Title: Very-long-chain (3R)-3-hydroxyacyl-CoA dehydratase (HACD3) in Sus scrofa

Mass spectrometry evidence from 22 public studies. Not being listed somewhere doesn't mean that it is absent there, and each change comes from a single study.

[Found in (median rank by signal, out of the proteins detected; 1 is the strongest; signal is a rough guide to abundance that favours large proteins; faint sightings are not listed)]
• oocytes: no. 360 of 1700 (1 study)
• cecum: no. 560 of 3500 (1 study)
• ileum: no. 550 of 3300 (1 study)
• proximal colon: no. 720 of 3500 (1 study)
• endometrium: no. 1200 of 5100 (1 study)
• pancreatic ductal organoids: no. 1500 of 8300 (1 study)
• distal colon: no. 950 of 3200 (1 study)
• duodenum: no. 1000 of 3500 (1 study)
• jejunum: no. 1000 of 3500 (1 study)
• caudate nucleus: no. 1300 of 5100 (1 study)
• lung: no. 1500 of 6100 (1 study)
• pancreas: no. 1500 of 6500 (2 studies, 1200 to 1900)
• kidney: no. 1100 of 3300 (1 study)
• stomach fundus: no. 980 of 2400 (1 study)
• stomach pylorus: no. 1200 of 3000 (1 study)
• liver: no. 1300 of 3700 (2 studies, 1100 to 1600)
• pituitary gland: no. 1800 of 6400 (1 study)
• breast: no. 1100 of 2200 (1 study)
• anterior pituitary cells: no. 1800 of 6400 (1 study)
• granulosa cells: no. 1400 of 3700 (2 studies, 1100 to 1800)
• jejunum (Sus scrofa domesticus with Porcine epidemic diarrhea virus): no. 850 of 1300 (1 study)
• jejunum: no. 890 of 1300 (1 study)
• lung: no. 1700 of 4600 (1 study)
• lung lower lobe: no. 1700 of 3200 (1 study)
• lung upper lobe: no. 1800 of 2900 (1 study)
• cerebral cortex: no. 2400 of 4600 (1 study)
• longissimus dorsi muscle: no. 3200 of 5100 (1 study)
• right atrium: no. 3600 of 5200 (1 study)

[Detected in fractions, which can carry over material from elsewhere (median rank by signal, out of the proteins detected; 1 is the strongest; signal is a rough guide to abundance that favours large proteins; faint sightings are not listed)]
• liver, microsomes: no. 460 of 1600 (1 study)

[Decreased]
• endpoint after lavage and harmful ventilation vs before injury, in lung biopsies of anaesthetised Yorkshire pigs: 3.3× (n=2)